## Inositol 2-phosphate

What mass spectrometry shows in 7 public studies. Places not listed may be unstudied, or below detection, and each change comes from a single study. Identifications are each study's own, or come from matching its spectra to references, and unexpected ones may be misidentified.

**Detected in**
skeletal muscle (Mus musculus)  2 studies
skeletal muscle (Bos taurus)  1 study
blood plasma (Homo sapiens)  1 study
gastrocnemius muscle (Mus musculus)  1 study
heart (Mus musculus)  1 study
heart left ventricle (Mus musculus)  1 study
liver (Mus musculus)  1 study
blood serum (Mus musculus)  1 study
heart (Rattus norvegicus)  1 study
brain (Rattus norvegicus)  1 study
liver (Rattus norvegicus)  1 study
liver (Sus scrofa)  1 study

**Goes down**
sorafenib (30 mg/kg, two weeks) vs vehicle, in heart tissue of FVB/N mice: 3.7x (n=10)